Grwd1 Glutamate-rich WD repeat-containing protein 1, Rattus norvegicus [Q5XI13]

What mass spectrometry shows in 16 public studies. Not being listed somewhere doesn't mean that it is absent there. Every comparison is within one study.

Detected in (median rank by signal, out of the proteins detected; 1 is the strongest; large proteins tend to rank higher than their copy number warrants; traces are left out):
- heart primordium — rank 1900 of 7200 (1 study)
- RCS cells — rank 1600 of 3400 (1 study)
- primitive heart tube — rank 2400 of 7100 (1 study)
- INS-1 832/13 cells — rank 1600 of 3200 (1 study)
- PC12 cells — rank 1800 of 3900 (1 study)
- thymus — rank 1900 of 3800 (1 study)
- astrocytes — rank 1900 of 3700 (1 study)
- cultured neuronal cells — rank 2600 of 6300 (1 study)
- INS-1E cells — rank 3500 of 10000 (1 study)
- INS-1 cells — rank 2500 of 5000 (1 study)
- R28 cells — rank 2300 of 4200 (1 study)
- cardiomyocytes — rank 2500 of 4000 (1 study)
- NR8383 cells — rank 3200 of 6000 (1 study)
- frontal cortex — rank 3600 of 6700 (1 study)
- bone marrow mesenchymal stromal cells — rank 4700 of 7300 (1 study)
- neurointermediate lobe of pituitary — rank 5000 of 7400 (2 studies, 4600 to 5400)

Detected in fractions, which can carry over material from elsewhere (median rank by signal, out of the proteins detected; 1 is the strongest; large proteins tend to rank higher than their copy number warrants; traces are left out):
- INS-1E cells, nucleus — rank 1400 of 9300 (1 study)

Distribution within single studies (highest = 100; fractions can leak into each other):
- fractions of INS-1E cells: nucleus 100, whole 24, cytoplasm 22, membranes 10

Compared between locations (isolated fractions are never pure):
- Rattus norvegicus INS-1E cells | membrane fraction vs total lysate | 2.6× lower (n=3)
- Rattus norvegicus INS-1E cells | nucleus vs total lysate | 3.9× higher (n=3)